**Rho GTPase activating protein 35 (ARHGAP35), Macaca fascicularis**

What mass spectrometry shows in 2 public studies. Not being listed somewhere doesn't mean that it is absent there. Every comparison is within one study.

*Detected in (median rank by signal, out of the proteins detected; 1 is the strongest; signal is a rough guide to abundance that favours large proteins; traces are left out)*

* cerebral cortex — no. 1400 of 5300 (1 study)
* spinal cord — no. 1400 of 5200 (1 study)

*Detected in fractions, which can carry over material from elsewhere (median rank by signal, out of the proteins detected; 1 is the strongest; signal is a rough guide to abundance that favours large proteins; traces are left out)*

* cerebral cortex, synaptosomes — no. 2300 of 7900 (1 study)